Gossypium hirsutum Fructose-bisphosphate aldolase (LOC107905363) [A0A1U8JB19]

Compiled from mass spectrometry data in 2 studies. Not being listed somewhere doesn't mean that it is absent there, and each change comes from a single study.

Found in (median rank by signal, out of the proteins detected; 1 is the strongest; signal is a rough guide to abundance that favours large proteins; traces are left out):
* mature pollen	#34 of 4400 (1 study)
* pollen, binucleate microspore stage	#190 of 4500 (1 study)
* pollen	#86 of 810 (1 study)
* pollen, uninucleate microspore stage	#520 of 4400 (1 study)
* pollen, tetrad stage	#750 of 4400 (1 study)